**I79_001404 (Myeloid leukemia factor 2) in Cricetulus griseus**

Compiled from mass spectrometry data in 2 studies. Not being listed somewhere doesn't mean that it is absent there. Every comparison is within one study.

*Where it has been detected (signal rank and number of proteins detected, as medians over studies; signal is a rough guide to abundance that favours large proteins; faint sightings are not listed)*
CHO-K1GS cells  no. 3000 of 4700 (1 study)
CHO-K1 cells  no. 3200 of 5000 (2 studies, 2900 to 3500)

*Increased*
stationary phase (168 h) vs exponential growth phase (96 h) — non-antibody-producing CHO-K1GS cells grown in shake-flask culture — 1.6-fold (n=4)